ybdK, Putative glutamate--cysteine ligase 2, Escherichia coli

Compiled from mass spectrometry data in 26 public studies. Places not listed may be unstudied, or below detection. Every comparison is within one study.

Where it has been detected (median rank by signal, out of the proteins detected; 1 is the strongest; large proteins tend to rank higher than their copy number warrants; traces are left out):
  cultured cells (Escherichia coli with Escherichia phage hildybeyeler): #830 of 2400 (1 study)
  cultured cells: #890 of 2100 (19 studies, middle half 730 to 1200)
  biofilm: #1000 of 2100 (2 studies, 960 to 1100)
  biofilm (Proteus mirabilis with Escherichia coli): #2900 of 5300 (1 study)
  biofilm (Proteus mirabilis with Escherichia coli with Enterococcus faecalis): #3200 of 5700 (1 study)

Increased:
  nanopillar surface NW-850-5 vs smooth titanium control surface [Escherichia coli K12 cells recovered from titanium discs after 24 h]: 1.5× (n=3)
  fur deletion vs wild type, anaerobic growth [uropathogenic Escherichia coli CFT073 cells grown in MOPS glucose minimal medium]: 1.5× (n=3)
  early stationary phase vs exponential phase [Escherichia coli K-12 DH5α cells grown in M9LB medium]: 1.9× (n=3)

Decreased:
  exponential phase vs lag phase [Escherichia coli K-12 DH5α cells grown in M9LB medium]: 1.6× (n=3)
  hfq deletion vs wild type [Escherichia coli K-12 MG1655 cells grown in Gutnick minimal medium and nitrogen-starved for 24 h]: 1.9× (n=3)
  tusA deletion vs wild type [Escherichia coli BW25113 cells grown anaerobically in LB with nitrate]: 2.3× (n=3)
  mnmA deletion vs wild type [Escherichia coli BW25113 cells grown anaerobically in LB with nitrate]: 1.9× (n=3)
  evolved K4Me2 vs K4e parental strain, during mevalonate production [engineered formatotrophic Escherichia coli K4 strains carrying the mevalonate pathway plasmid]: 3.3× (n=4)
  evolved K4Me2 vs K4e parental strain [engineered formatotrophic Escherichia coli K4 strains]: 2.2× (n=3)
  glucose plus casamino acids vs glucose only, argR deletion [Escherichia coli BW25113 cells grown in M9 minimal medium]: quantified only in argR glucose (n=3)
  glucose plus casamino acids vs glucose only, strain LY177 [Escherichia coli cells grown in M9 minimal medium]: quantified only in LY177 glucose (n=3)
  0.5 mM IPTG vs no IPTG, phaB plasmid [engineered E. coli strain MX203 cultures]: 1.7× (n=3)